Title: FTN_0436 – Lipolytic enzyme in Francisella tularensis

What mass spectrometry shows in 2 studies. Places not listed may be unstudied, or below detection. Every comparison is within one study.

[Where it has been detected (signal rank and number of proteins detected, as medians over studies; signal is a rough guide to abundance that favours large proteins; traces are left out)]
cultured cells — no. 510 of 1300 (1 study)

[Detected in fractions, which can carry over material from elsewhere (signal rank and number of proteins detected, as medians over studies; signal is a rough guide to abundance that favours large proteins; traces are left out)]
cultured cells, membranes — no. 130 of 1100 (1 study)

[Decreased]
membrane-enriched fraction of Francisella tularensis subsp. novicida U112 cultures; lpxD1 null mutant vs wild type, both at 18 °C: 2.3x (n=3)
membrane-enriched fraction of Francisella tularensis subsp. novicida U112 cultures; lpxD1 null mutant vs wild type, both at 21 °C: 1.8x (n=3)